# Importin N-terminal domain-containing protein (CTHT_0058700) in Chaetomium thermophilum [G0SCX4]

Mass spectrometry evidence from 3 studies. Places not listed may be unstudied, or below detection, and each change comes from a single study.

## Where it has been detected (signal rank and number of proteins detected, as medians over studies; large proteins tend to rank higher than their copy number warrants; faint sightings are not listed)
* mycelium: #1100 of 3700 (1 study)
* cultured cells: #2000 of 5000 (1 study)

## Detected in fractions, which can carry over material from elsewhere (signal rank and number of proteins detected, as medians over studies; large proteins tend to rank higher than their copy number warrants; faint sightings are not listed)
* cultured cells, high-molecular-weight SEC fractions: #900 of 3000 (1 study)